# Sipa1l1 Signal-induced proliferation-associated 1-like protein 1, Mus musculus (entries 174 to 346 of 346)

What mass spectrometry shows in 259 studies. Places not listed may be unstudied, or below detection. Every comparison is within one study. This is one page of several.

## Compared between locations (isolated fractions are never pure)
kidney vs brain, in Mus musculus: 2.4x lower (n=2)
kidney vs liver, ZT4, in Mus musculus nuclear extract: 2.3x higher (n=3)
kidney vs liver, ZT7, in Mus musculus nuclear extract: 2.6x higher (n=3)
liver vs brain, in Mus musculus: 3x lower (n=2)
liver vs brain, in Mus musculus: 2.9x lower (n=2)
TIS vs parental cell lysate, in Mus musculus T-cell blasts: 1.9x higher (n=3)
exosomes vs parental cell lysate, in Mus musculus T-cell blasts: 2x higher (n=3)

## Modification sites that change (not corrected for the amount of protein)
S1036 phosphorylation (Q8C0T5): TrkC D240A;D242A knock-in vs wild type, in cortex of 4-6 week-old mice: 1.7x lower (n=4)
S1078 phosphorylation (Q8C0T5): EPO vs untreated, wild-type JAK2, in mouse Ba/F3 pro-B cells expressing JAK2: quantified only in WT untreated (n=4)
S1078 phosphorylation (Q8C0T5): ruxolitinib and EPO vs EPO alone, wild-type JAK2, in mouse Ba/F3 pro-B cells expressing JAK2: quantified only in WT RUX+EPO (n=4)
S1078 phosphorylation (Q8C0T5): Ybx1 shRNA knockdown vs non-targeting shRNA, in mouse Ba/F3 pro-B cells expressing JAK2 V617F: 1.7x higher (n=4)
S1087 phosphorylation (Q8C0T5): JAK2 V617F vs wild-type JAK2, both untreated, in mouse Ba/F3 pro-B cells expressing JAK2: 5x lower (n=4)
S1087 phosphorylation (Q8C0T5): EPO vs untreated, wild-type JAK2, in mouse Ba/F3 pro-B cells expressing JAK2: 2.7x lower (n=4)
S1087 phosphorylation (Q8C0T5): Ybx1 shRNA knockdown vs non-targeting shRNA, in mouse Ba/F3 pro-B cells expressing JAK2 V617F: 3.7x higher (n=4)
S1116 phosphorylation (Q8C0T5): MEK inhibitor vs DMSO, in mouse Ba/F3 pro-B cells expressing JAK2 V617F: 3.3x lower (n=4)
S1116 phosphorylation (Q8C0T5): 32 °C vs 37 °C, both in 350 mOsm/l medium, in quiescent primary lung fibroblasts from mice, grown to confluence in culture: 2.5x lower (n=2)
S1116 phosphorylation (Q8C0T5): day 3 vs day 1 after plating, Erk1 R84H, in mouse NIH3T3 cell clones stably expressing human Erk1: 3.4x lower (n=3)
S1117 phosphorylation (Q8C0T5): 450 mOsm/l medium vs 350 mOsm/l control, both at 37 °C, in quiescent primary lung fibroblasts from mice, grown to confluence in culture: 1.5x lower (n=2)
S1149 phosphorylation (Q8C0T5): BCNU and auranofin (2 h) vs untreated, both without insulin, in 3T3-L1 adipocytes differentiated in culture from fibroblasts: 3.1x lower (n=4)
S1149 phosphorylation (Q8C0T5): BCNU and auranofin (2 h) vs untreated, both stimulated with insulin, in 3T3-L1 adipocytes differentiated in culture from fibroblasts: 2.6x lower (n=4)
S1149 phosphorylation (Q8C0T5): chronic insulin vs untreated, both insulin-stimulated, in mouse 3T3-L1 adipocytes differentiated in culture: 1.8x higher (n=4)
S1149 phosphorylation (Q8C0T5): ruxolitinib and EPO vs EPO alone, wild-type JAK2, in mouse Ba/F3 pro-B cells expressing JAK2: 3.1x higher (n=4)
S1149 phosphorylation (Q8C0T5): Ybx1 shRNA knockdown vs non-targeting shRNA, in mouse Ba/F3 pro-B cells expressing JAK2 V617F: 1.8x higher (n=4)
S1181 phosphorylation (Q8C0T5): BCNU and auranofin (2 h) vs untreated, both stimulated with insulin, in 3T3-L1 adipocytes differentiated in culture from fibroblasts: 1.9x lower (n=4)
S1181 phosphorylation (Q8C0T5): dexamethasone vs untreated, both unstimulated, in mouse 3T3-L1 adipocytes differentiated in culture: 1.6x lower (n=4)
S1181 phosphorylation (Q8C0T5): JAK2 V617F vs wild-type JAK2, both untreated, in mouse Ba/F3 pro-B cells expressing JAK2: 3.4x lower (n=4)
S1181 phosphorylation (Q8C0T5): quizartinib (24 h) vs untreated, in mouse Ba/F3 cells expressing FLT3-ITD with the insertion in the juxtamembrane domain: 2.1x higher (n=4)
S1197 phosphorylation (Q8C0T5): insulin (100 nM, 10 min) vs no insulin, in control cells, in mouse 3T3-L1 adipocytes differentiated in culture: 2.5x lower (n=6)
S1197 phosphorylation (Q8C0T5): insulin (100 nM, 10 min) vs no insulin, in MPQ-treated cells, in mouse 3T3-L1 adipocytes differentiated in culture: 2.7x lower (n=4)
S1234 phosphorylation (Q8C0T5): BCNU and auranofin (2 h) vs untreated, both without insulin, in 3T3-L1 adipocytes differentiated in culture from fibroblasts: 2.9x lower (n=4)
S1234 phosphorylation (Q8C0T5): BCNU and auranofin (2 h) vs untreated, both stimulated with insulin, in 3T3-L1 adipocytes differentiated in culture from fibroblasts: 2.4x lower (n=4)
S1234 phosphorylation (Q8C0T5): JAK2 V617F vs wild-type JAK2, both untreated, in mouse Ba/F3 pro-B cells expressing JAK2: 4.3x lower (n=4)
S1234 phosphorylation (Q8C0T5): pilocarpine-induced status epilepticus vs mock treatment, both 24 h after, diazepam given to both, in hippocampus of adult male C57BL/6N mice: 1.3x higher (n=4)
S1234 phosphorylation (Q8C0T5): 32 °C vs 37 °C, both in 350 mOsm/l medium, in quiescent primary lung fibroblasts from mice, grown to confluence in culture: 1.5x higher (n=2)
S1234 phosphorylation (Q8C0T5): day 3 vs day 1 after plating, Erk1 R84H, in mouse NIH3T3 cell clones stably expressing human Erk1: 2.1x lower (n=3)
S1234 phosphorylation (Q8C0T5): Fgfr2 lacking exon 18 fused to Bicc1 vs full-length Fgfr2 fused to Bicc1, in mouse NMuMG mammary epithelial cells stably expressing the indicated construct: 1.8x lower (n=3)
S1249 phosphorylation (Q8C0T5): BCNU and auranofin (2 h) vs untreated, both without insulin, in 3T3-L1 adipocytes differentiated in culture from fibroblasts: 2.1x lower (n=4)
S1249 phosphorylation (Q8C0T5): dexamethasone vs untreated, both insulin-stimulated, in mouse 3T3-L1 adipocytes differentiated in culture: 1.6x lower (n=4)
S1249 phosphorylation (Q8C0T5): TNF vs untreated, both insulin-stimulated, in mouse 3T3-L1 adipocytes differentiated in culture: 1.7x higher (n=4)
S1249 phosphorylation (Q8C0T5): Ybx1 shRNA knockdown vs non-targeting shRNA, in mouse Ba/F3 pro-B cells expressing JAK2 V617F: 1.7x higher (n=4)
S1249 phosphorylation (Q8C0T5): 72 h of epiblast-like cell induction vs untreated, in mouse embryonic stem cells (E14TG2a) differentiated towards epiblast-like cells: 3.3x lower (n=4)
S1249 phosphorylation (Q8C0T5): high KCl (56 mM, 5 min) vs low KCl (5.6 mM, 5 min), in cultured hippocampal neurons from mouse embryos (DIV21): 1.8x lower (n=4)
S1249 phosphorylation (Q8C0T5): day 3 vs day 1 after plating, wild-type Erk1, in mouse NIH3T3 cell clones stably expressing human Erk1: 2.5x lower (n=3)
S1249 phosphorylation (Q8C0T5): day 3 vs day 1 after plating, Erk1 R84H, in mouse NIH3T3 cell clones stably expressing human Erk1: 3x lower (n=3)
S1372 phosphorylation (Q8C0T5): 32 °C vs 37 °C, both in 350 mOsm/l medium, in quiescent primary lung fibroblasts from mice, grown to confluence in culture: 1.7x lower (n=2)
S1383 phosphorylation (Q8C0T5): JAK2 V617F vs wild-type JAK2, both untreated, in mouse Ba/F3 pro-B cells expressing JAK2: quantified only in WT untreated (n=4)
S1384 phosphorylation (Q8C0T5): dexamethasone vs untreated, both insulin-stimulated, in mouse 3T3-L1 adipocytes differentiated in culture: 1.7x lower (n=4)
S1384 phosphorylation (Q8C0T5): dexamethasone vs untreated, both unstimulated, in mouse 3T3-L1 adipocytes differentiated in culture: 1.7x lower (n=4)
S1384 phosphorylation (Q8C0T5): JAK2 V617F vs wild-type JAK2, both untreated, in mouse Ba/F3 pro-B cells expressing JAK2: 2.5x lower (n=4)
S1387 phosphorylation (Q8C0T5): insulin (100 nM, 10 min) vs no insulin, in MPQ-treated cells, in mouse 3T3-L1 adipocytes differentiated in culture: 1.5x lower (n=4)
S1387 phosphorylation (Q8C0T5): chronic insulin vs untreated, both insulin-stimulated, in mouse 3T3-L1 adipocytes differentiated in culture: 2.1x higher (n=4)
S1387 phosphorylation (Q8C0T5): EPO vs untreated, wild-type JAK2, in mouse Ba/F3 pro-B cells expressing JAK2: 2.5x lower (n=4)
S1387 phosphorylation (Q8C0T5): MEK inhibitor vs DMSO, in mouse Ba/F3 pro-B cells expressing JAK2 V617F: 3.9x lower (n=4)
S1387 phosphorylation (Q8C0T5): 72 h of epiblast-like cell induction vs untreated, in mouse embryonic stem cells (E14TG2a) differentiated towards epiblast-like cells: 3.4x higher (n=4)
S1387 phosphorylation (Q8C0T5): 32 °C vs 37 °C, both in 350 mOsm/l medium, in quiescent primary lung fibroblasts from mice, grown to confluence in culture: 3x lower (n=2)
S1410 phosphorylation (Q8C0T5): JAK2 V617F vs wild-type JAK2, both untreated, in mouse Ba/F3 pro-B cells expressing JAK2: 1.7x lower (n=4)
S1410 and/or S1412 phosphorylation (Q8C0T5): chronic insulin vs untreated, both insulin-stimulated, in mouse 3T3-L1 adipocytes differentiated in culture: 1.9x higher (n=4)
S1412 phosphorylation (Q8C0T5): JAK2 V617F vs wild-type JAK2, both untreated, in mouse Ba/F3 pro-B cells expressing JAK2: 3.3x lower (n=4)
S1412 phosphorylation (Q8C0T5): EPO vs untreated, wild-type JAK2, in mouse Ba/F3 pro-B cells expressing JAK2: 2.3x lower (n=4)
S1412 phosphorylation (Q8C0T5): ruxolitinib and EPO vs EPO alone, wild-type JAK2, in mouse Ba/F3 pro-B cells expressing JAK2: 2.4x higher (n=4)
S1412 phosphorylation (Q8C0T5): high KCl (56 mM, 5 min) vs low KCl (5.6 mM, 5 min), in cultured hippocampal neurons from mouse embryos (DIV21): 1.5x lower (n=4)
S1412 phosphorylation (Q8C0T5): 450 mOsm/l medium vs 350 mOsm/l control, both at 37 °C, in quiescent primary lung fibroblasts from mice, grown to confluence in culture: 1.3x lower (n=2)
S1417 phosphorylation (Q8C0T5): 72 h of epiblast-like cell induction vs untreated, in mouse embryonic stem cells (E14TG2a) differentiated towards epiblast-like cells: quantified only in 72 h (n=4)
S1418 phosphorylation (Q8C0T5): JAK2 V617F vs wild-type JAK2, both untreated, in mouse Ba/F3 pro-B cells expressing JAK2: 2.3x lower (n=4)
S1418 phosphorylation (Q8C0T5): EPO vs untreated, wild-type JAK2, in mouse Ba/F3 pro-B cells expressing JAK2: 1.8x lower (n=4)
S1418 phosphorylation (Q8C0T5): 72 h of epiblast-like cell induction vs untreated, in mouse embryonic stem cells (E14TG2a) differentiated towards epiblast-like cells: quantified only in 72 h (n=4)
S1422 phosphorylation (Q8C0T5): TrkC D240A;D242A knock-in vs wild type, in cortex of 4-6 week-old mice: 1.4x lower (n=4)
S1487 phosphorylation (Q8C0T5): Ybx1 shRNA knockdown vs non-targeting shRNA, in mouse Ba/F3 pro-B cells expressing JAK2 V617F: 2x higher (n=4)
S1487 phosphorylation (Q8C0T5): high KCl (56 mM, 5 min) vs low KCl (5.6 mM, 5 min), in cultured hippocampal neurons from mouse embryos (DIV21): 1.4x lower (n=4)
S1487 phosphorylation (Q8C0T5): Fgfr2 lacking exon 18 vs full-length Fgfr2, in mouse NMuMG mammary epithelial cells stably expressing the indicated construct: 1.7x higher (n=4)
S1507 phosphorylation (Q8C0T5): BCNU and auranofin (2 h) vs untreated, both without insulin, in 3T3-L1 adipocytes differentiated in culture from fibroblasts: 2x lower (n=4)
S1507 phosphorylation (Q8C0T5): chronic insulin vs untreated, both insulin-stimulated, in mouse 3T3-L1 adipocytes differentiated in culture: 1.6x higher (n=4)
S1507 phosphorylation (Q8C0T5): dexamethasone vs untreated, both insulin-stimulated, in mouse 3T3-L1 adipocytes differentiated in culture: 1.5x lower (n=4)
S1507 phosphorylation (Q8C0T5): JAK2 V617F vs wild-type JAK2, both untreated, in mouse Ba/F3 pro-B cells expressing JAK2: 3x lower (n=4)
S1507 phosphorylation (Q8C0T5): TrkC D240A;D242A knock-in vs wild type, in cortex of 4-6 week-old mice: 1.3x higher (n=4)
S1507 phosphorylation (Q8C0T5): 32 °C vs 37 °C, both in 350 mOsm/l medium, in quiescent primary lung fibroblasts from mice, grown to confluence in culture: 1.9x lower (n=2)
S1528 phosphorylation (Q8C0T5): dexamethasone vs untreated, both insulin-stimulated, in mouse 3T3-L1 adipocytes differentiated in culture: 1.9x lower (n=4)
S1528 phosphorylation (Q8C0T5): dexamethasone vs untreated, both unstimulated, in mouse 3T3-L1 adipocytes differentiated in culture: 1.7x lower (n=4)
S1528 phosphorylation (Q8C0T5): JAK2 V617F vs wild-type JAK2, both untreated, in mouse Ba/F3 pro-B cells expressing JAK2: 2.8x lower (n=4)
S1528 phosphorylation (Q8C0T5): 32 °C vs 37 °C, both in 350 mOsm/l medium, in quiescent primary lung fibroblasts from mice, grown to confluence in culture: 1.9x lower (n=2)
S1533 phosphorylation (UID123107): 0.1 Gy X-rays vs unirradiated, 24 h after irradiation, in mouse IB10 embryonic stem cells: 2.3x higher (n=6)
S1543 phosphorylation (Q8C0T5): 4OHT induction of cRAF-ErT2 (2 h) vs non-induced, both with DMSO, in Erk1-knockout, Erk2-null mouse embryonic stem cells expressing analogue-sensitive Erk2 Q103A and inducible cRAF-ErT2: 1.3x higher (n=3)
S1544 phosphorylation (Q8C0T5): insulin (100 nM, 10 min) vs no insulin, in MPQ-treated cells, in mouse 3T3-L1 adipocytes differentiated in culture: 1.7x higher (n=4)
S1544 phosphorylation (Q8C0T5): dexamethasone vs untreated, both insulin-stimulated, in mouse 3T3-L1 adipocytes differentiated in culture: 1.9x lower (n=4)
S1544 phosphorylation (Q8C0T5): quizartinib (24 h) vs untreated, in mouse Ba/F3 cells expressing FLT3-ITD with the insertion in the juxtamembrane domain: 2.3x lower (n=4)
S1544 phosphorylation (Q8C0T5): BVD-523 vs no inhibitor, wild-type Erk1, day 3, in mouse NIH3T3 cell clones stably expressing human Erk1: 11x lower (n=3)
S1547 phosphorylation (Q8C0T5): insulin stimulation vs no insulin, both untreated, in 3T3-L1 adipocytes differentiated in culture from fibroblasts: 1.8x higher (n=4)
S1547 phosphorylation (Q8C0T5): insulin (100 nM, 10 min) vs no insulin, in control cells, in mouse 3T3-L1 adipocytes differentiated in culture: 2.6x higher (n=6)
S1547 phosphorylation (Q8C0T5): insulin (100 nM, 10 min) vs no insulin, in dexamethasone-treated cells, in mouse 3T3-L1 adipocytes differentiated in culture: 1.6x higher (n=4)
S1547 phosphorylation (Q8C0T5): JAK2 V617F vs wild-type JAK2, both untreated, in mouse Ba/F3 pro-B cells expressing JAK2: 1.5x lower (n=4)
S1547 phosphorylation (Q8C0T5): MEK inhibitor vs DMSO, in mouse Ba/F3 pro-B cells expressing JAK2 V617F: 1.9x lower (n=4)
S1547 phosphorylation (Q8C0T5): quizartinib (1.5 h) vs untreated, in mouse Ba/F3 cells expressing FLT3-ITD with the insertion in the juxtamembrane domain: 3.7x lower (n=4)
S1547 phosphorylation (Q8C0T5): quizartinib (24 h) vs untreated, in mouse Ba/F3 cells expressing FLT3-ITD with the insertion in the juxtamembrane domain: 2.3x lower (n=4)
S1547 phosphorylation (Q8C0T5): 72 h of epiblast-like cell induction vs untreated, in mouse embryonic stem cells (E14TG2a) differentiated towards epiblast-like cells: 2.3x lower (n=4)
S1547 phosphorylation (Q8C0T5): 4OHT induction of cRAF-ErT2 (2 h) vs non-induced, both with DMSO, in Erk1-knockout, Erk2-null mouse embryonic stem cells expressing analogue-sensitive Erk2 Q103A and inducible cRAF-ErT2: 1.3x higher (n=3)
S1547 phosphorylation (Q8C0T5): BVD-523 vs no inhibitor, wild-type Erk1, day 3, in mouse NIH3T3 cell clones stably expressing human Erk1: 5.5x lower (n=3)
S1547 phosphorylation (Q8C0T5): BVD-523 vs no inhibitor, Erk1 R84S, day 3, in mouse NIH3T3 cell clones stably expressing human Erk1: 3.6x lower (n=3)
S1564 phosphorylation (Q8C0T5): dexamethasone vs untreated, both unstimulated, in mouse 3T3-L1 adipocytes differentiated in culture: 1.9x lower (n=4)
S1564 phosphorylation (Q8C0T5): JAK2 V617F vs wild-type JAK2, both untreated, in mouse Ba/F3 pro-B cells expressing JAK2: 2.2x lower (n=4)
S1564 phosphorylation (UID52418): 0.1 Gy X-rays vs unirradiated, 0.5 h after irradiation, in mouse IB10 embryonic stem cells: 4.3x lower (n=6)
S1564 phosphorylation (UID52418): 0.1 Gy X-rays vs unirradiated, 4 h after irradiation, in mouse IB10 embryonic stem cells: 7.1x lower (n=6)
S1564 phosphorylation (UID52418): 1 Gy X-rays vs unirradiated, 4 h after irradiation, in mouse IB10 embryonic stem cells: 6.6x lower (n=6)
S1564 phosphorylation (Q8C0T5): 32 °C vs 37 °C, both in 350 mOsm/l medium, in quiescent primary lung fibroblasts from mice, grown to confluence in culture: 1.4x lower (n=2)
S1564 phosphorylation (Q8C0T5): full-length Fgfr2 overexpression vs GFP, in mouse NMuMG mammary epithelial cells stably expressing the indicated construct: 1.5x higher (n=4)
S1564 phosphorylation (Q8C0T5): Fgfr2 lacking exon 18 overexpression vs GFP, in mouse NMuMG mammary epithelial cells stably expressing the indicated construct: 1.6x higher (n=4)
S1564 phosphorylation (Q8C0T5): low dose SKF vs vehicle, in striatum of mice: 13x lower (n=4)
S1567 phosphorylation (Q8C0T5): Ybx1 shRNA knockdown vs non-targeting shRNA, in mouse Ba/F3 pro-B cells expressing JAK2 V617F: 1.5x higher (n=4)
S161 phosphorylation (Q8C0T5): BVD-523 vs no inhibitor, Erk1 R84S, day 3, in mouse NIH3T3 cell clones stably expressing human Erk1: 3.5x lower (n=3)
S1611 phosphorylation (Q8C0T5): high KCl (56 mM, 5 min) vs low KCl (5.6 mM, 5 min), in cultured hippocampal neurons from mouse embryos (DIV21): 1.8x lower (n=4)
S1611 phosphorylation (Q8C0T5): 32 °C vs 37 °C, both in 350 mOsm/l medium, in quiescent primary lung fibroblasts from mice, grown to confluence in culture: 1.4x lower (n=2)
S162 phosphorylation (Q8C0T5): high KCl (56 mM, 5 min) vs low KCl (5.6 mM, 5 min), in cultured hippocampal neurons from mouse embryos (DIV21): 2.3x lower (n=4)
S162 phosphorylation (Q8C0T5): TrkC D240A;D242A knock-in vs wild type, in hippocampus of 4-week-old mice: 1.6x higher (n=4)
S162 phosphorylation (Q8C0T5): 450 mOsm/l medium vs 350 mOsm/l control, both at 37 °C, in quiescent primary lung fibroblasts from mice, grown to confluence in culture: 1.4x lower (n=2)
S162 phosphorylation (Q8C0T5): 32 °C vs 37 °C, both in 350 mOsm/l medium, in quiescent primary lung fibroblasts from mice, grown to confluence in culture: 2.2x lower (n=2)
S1624 phosphorylation (Q8C0T5): Ybx1 shRNA knockdown vs non-targeting shRNA, in mouse Ba/F3 pro-B cells expressing JAK2 V617F: 2.1x higher (n=4)
S1626 phosphorylation (Q8C0T5): chronic insulin vs untreated, both insulin-stimulated, in mouse 3T3-L1 adipocytes differentiated in culture: 3.2x higher (n=4)
S1626 phosphorylation (Q8C0T5): ruxolitinib and EPO vs EPO alone, wild-type JAK2, in mouse Ba/F3 pro-B cells expressing JAK2: 5.1x higher (n=4)
S1626 phosphorylation (Q8C0T5): Ybx1 shRNA knockdown vs non-targeting shRNA, in mouse Ba/F3 pro-B cells expressing JAK2 V617F: 3.2x higher (n=4)
S1628 phosphorylation (Q8C0T5): Ybx1 shRNA knockdown vs non-targeting shRNA, in mouse Ba/F3 pro-B cells expressing JAK2 V617F: 5.7x higher (n=4)
S1629 phosphorylation (Q8C0T5): ruxolitinib and EPO vs EPO alone, wild-type JAK2, in mouse Ba/F3 pro-B cells expressing JAK2: 4.7x higher (n=4)
S1629 phosphorylation (Q8C0T5): Ybx1 shRNA knockdown vs non-targeting shRNA, in mouse Ba/F3 pro-B cells expressing JAK2 V617F: 3.2x higher (n=4)
S1687 phosphorylation (Q8C0T5): EPO vs untreated, wild-type JAK2, in mouse Ba/F3 pro-B cells expressing JAK2: 2.5x lower (n=4)
S1687 phosphorylation (Q8C0T5): ruxolitinib and EPO vs EPO alone, wild-type JAK2, in mouse Ba/F3 pro-B cells expressing JAK2: 3.9x higher (n=4)
S1687 phosphorylation (Q8C0T5): 32 °C vs 37 °C, both in 350 mOsm/l medium, in quiescent primary lung fibroblasts from mice, grown to confluence in culture: 1.4x lower (n=2)
S1690 phosphorylation (Q8C0T5): ruxolitinib and EPO vs EPO alone, wild-type JAK2, in mouse Ba/F3 pro-B cells expressing JAK2: 3.9x higher (n=4)
S1708 phosphorylation (Q8C0T5): 32 °C vs 37 °C, both in 350 mOsm/l medium, in quiescent primary lung fibroblasts from mice, grown to confluence in culture: 1.7x lower (n=2)
S1712 phosphorylation (Q8C0T5): JAK2 V617F vs wild-type JAK2, both untreated, in mouse Ba/F3 pro-B cells expressing JAK2: 2.6x lower (n=4)
S1712 phosphorylation (Q8C0T5): 32 °C vs 37 °C, both in 350 mOsm/l medium, in quiescent primary lung fibroblasts from mice, grown to confluence in culture: 1.6x lower (n=2)
S193 phosphorylation (Q8C0T5): 32 °C vs 37 °C, both in 350 mOsm/l medium, in quiescent primary lung fibroblasts from mice, grown to confluence in culture: 1.3x lower (n=2)
S198 phosphorylation (Q8C0T5): quizartinib (24 h) vs untreated, in mouse Ba/F3 cells expressing FLT3-ITD with the insertion in the juxtamembrane domain: 2.4x higher (n=4)
S208 phosphorylation (Q8C0T5): dexamethasone vs untreated, both insulin-stimulated, in mouse 3T3-L1 adipocytes differentiated in culture: 1.9x lower (n=4)
S208 phosphorylation (Q8C0T5): dexamethasone vs untreated, both unstimulated, in mouse 3T3-L1 adipocytes differentiated in culture: 2.5x lower (n=4)
S208 phosphorylation (Q8C0T5): JAK2 V617F vs wild-type JAK2, both untreated, in mouse Ba/F3 pro-B cells expressing JAK2: 2.9x lower (n=4)
S208 phosphorylation (Q8C0T5): 32 °C vs 37 °C, both in 350 mOsm/l medium, in quiescent primary lung fibroblasts from mice, grown to confluence in culture: 1.8x lower (n=2)
S208 phosphorylation (Q8C0T5): day 3 vs day 1 after plating, Erk1 R84H, in mouse NIH3T3 cell clones stably expressing human Erk1: 4.4x lower (n=3)
S208 phosphorylation (Q8C0T5): BVD-523 vs no inhibitor, wild-type Erk1, day 3, in mouse NIH3T3 cell clones stably expressing human Erk1: 3.5x lower (n=3)
S208 phosphorylation (Q8C0T5): BVD-523 vs no inhibitor, Erk1 R84S, day 3, in mouse NIH3T3 cell clones stably expressing human Erk1: 3.1x lower (n=3)
S208 phosphorylation (Q8C0T5): full-length Fgfr2 overexpression vs GFP, in mouse NMuMG mammary epithelial cells stably expressing the indicated construct: 3.1x higher (n=4)
S210 phosphorylation (Q8C0T5): Ybx1 shRNA knockdown vs non-targeting shRNA, in mouse Ba/F3 pro-B cells expressing JAK2 V617F: 2x higher (n=4)
S211 phosphorylation (Q8C0T5): dexamethasone vs untreated, both insulin-stimulated, in mouse 3T3-L1 adipocytes differentiated in culture: 3x lower (n=4)
S211 phosphorylation (Q8C0T5): antimycin A vs untreated, both insulin-stimulated, in mouse 3T3-L1 adipocytes differentiated in culture: 3.4x lower (n=4)
S211 phosphorylation (Q8C0T5): JAK2 V617F vs wild-type JAK2, both untreated, in mouse Ba/F3 pro-B cells expressing JAK2: 2.5x lower (n=4)
S211 phosphorylation (Q8C0T5): EPO vs untreated, wild-type JAK2, in mouse Ba/F3 pro-B cells expressing JAK2: 2.1x lower (n=4)
S211 phosphorylation (Q8C0T5): ruxolitinib and EPO vs EPO alone, wild-type JAK2, in mouse Ba/F3 pro-B cells expressing JAK2: 2.1x higher (n=4)
S211 phosphorylation (Q8C0T5): 32 °C vs 37 °C, both in 350 mOsm/l medium, in quiescent primary lung fibroblasts from mice, grown to confluence in culture: 2.1x lower (n=2)
S255 phosphorylation (Q8C0T5): BCNU and auranofin (2 h) vs untreated, both without insulin, in 3T3-L1 adipocytes differentiated in culture from fibroblasts: 1.8x lower (n=4)
S255 phosphorylation (Q8C0T5): dexamethasone vs untreated, both insulin-stimulated, in mouse 3T3-L1 adipocytes differentiated in culture: 1.8x lower (n=4)
S255 phosphorylation (Q8C0T5): dexamethasone vs untreated, both unstimulated, in mouse 3T3-L1 adipocytes differentiated in culture: 2.3x lower (n=4)
S255 phosphorylation (Q8C0T5): JAK2 V617F vs wild-type JAK2, both untreated, in mouse Ba/F3 pro-B cells expressing JAK2: 1.8x lower (n=4)
S255 phosphorylation (Q8C0T5): EPO vs untreated, wild-type JAK2, in mouse Ba/F3 pro-B cells expressing JAK2: 3.2x lower (n=4)
S255 phosphorylation (Q8C0T5): ruxolitinib and EPO vs EPO alone, wild-type JAK2, in mouse Ba/F3 pro-B cells expressing JAK2: 4x higher (n=4)
S258 phosphorylation (Q8C0T5): JAK2 V617F vs wild-type JAK2, both untreated, in mouse Ba/F3 pro-B cells expressing JAK2: 2.2x lower (n=4)
S258 phosphorylation (Q8C0T5): EPO vs untreated, wild-type JAK2, in mouse Ba/F3 pro-B cells expressing JAK2: 2.8x lower (n=4)
S258 phosphorylation (Q8C0T5): ruxolitinib and EPO vs EPO alone, wild-type JAK2, in mouse Ba/F3 pro-B cells expressing JAK2: 3.1x higher (n=4)
S288 phosphorylation (Q8C0T5): insulin stimulation vs no insulin, both untreated, in 3T3-L1 adipocytes differentiated in culture from fibroblasts: 1.9x higher (n=4)
S288 phosphorylation (Q8C0T5): chronic insulin vs untreated, both insulin-stimulated, in mouse 3T3-L1 adipocytes differentiated in culture: 3.9x lower (n=4)
S288 phosphorylation (Q8C0T5): dexamethasone vs untreated, both insulin-stimulated, in mouse 3T3-L1 adipocytes differentiated in culture: 1.7x lower (n=4)
S288 phosphorylation (Q8C0T5): TNF vs untreated, both insulin-stimulated, in mouse 3T3-L1 adipocytes differentiated in culture: 2x lower (n=4)
S288 phosphorylation (Q8C0T5): ruxolitinib and EPO vs EPO alone, wild-type JAK2, in mouse Ba/F3 pro-B cells expressing JAK2: 2.9x lower (n=4)
S288 phosphorylation (Q8C0T5): 4OHT induction of cRAF-ErT2 (2 h) vs non-induced, both with DMSO, in Erk1-knockout, Erk2-null mouse embryonic stem cells expressing analogue-sensitive Erk2 Q103A and inducible cRAF-ErT2: 2.3x higher (n=3)
S288 phosphorylation (Q8C0T5): 1-NM-PP1 vs DMSO pretreatment, both with 4OHT induction, in Erk1-knockout, Erk2-null mouse embryonic stem cells expressing analogue-sensitive Erk2 Q103A and inducible cRAF-ErT2: 1.7x lower (n=3)
S288 phosphorylation (Q8C0T5): 32 °C vs 37 °C, both in 350 mOsm/l medium, in quiescent primary lung fibroblasts from mice, grown to confluence in culture: 2.1x lower (n=2)
S288 phosphorylation (Q8C0T5): day 3 vs day 1 after plating, Erk1 R84H, in mouse NIH3T3 cell clones stably expressing human Erk1: 5.5x lower (n=3)
S288 phosphorylation (Q8C0T5): BVD-523 vs no inhibitor, wild-type Erk1, day 3, in mouse NIH3T3 cell clones stably expressing human Erk1: 4.6x lower (n=3)
S288 phosphorylation (Q8C0T5): BVD-523 vs no inhibitor, Erk1 R84S, day 3, in mouse NIH3T3 cell clones stably expressing human Erk1: 9.5x lower (n=3)
S288 phosphorylation (Q8C0T5): Fgfr2 lacking exon 18 vs full-length Fgfr2, in mouse NMuMG mammary epithelial cells stably expressing the indicated construct: quantified only in Fgfr2-dE18 (n=4)
S318 phosphorylation (Q8C0T5): 32 °C vs 37 °C, both in 350 mOsm/l medium, in quiescent primary lung fibroblasts from mice, grown to confluence in culture: 1.4x lower (n=2)
T1190 phosphorylation (Q8C0T5): high KCl (56 mM, 5 min) vs low KCl (5.6 mM, 5 min), in cultured hippocampal neurons from mouse embryos (DIV21): 1.9x lower (n=4)
T1551 phosphorylation (Q8C0T5): insulin (100 nM, 10 min) vs no insulin, in antimycin A-treated cells, in mouse 3T3-L1 adipocytes differentiated in culture: 3.1x higher (n=4)
T1552 phosphorylation (Q8C0T5): insulin (100 nM, 10 min) vs no insulin, in control cells, in mouse 3T3-L1 adipocytes differentiated in culture: 7.2x higher (n=6)
T1552 phosphorylation (Q8C0T5): Ybx1 shRNA knockdown vs non-targeting shRNA, in mouse Ba/F3 pro-B cells expressing JAK2 V617F: 2.1x higher (n=4)
T1552 phosphorylation (Q8C0T5): 72 h of epiblast-like cell induction vs untreated, in mouse embryonic stem cells (E14TG2a) differentiated towards epiblast-like cells: 2x lower (n=4)
T1636 phosphorylation (Q8C0T5): dexamethasone vs untreated, both insulin-stimulated, in mouse 3T3-L1 adipocytes differentiated in culture: 5.1x lower (n=4)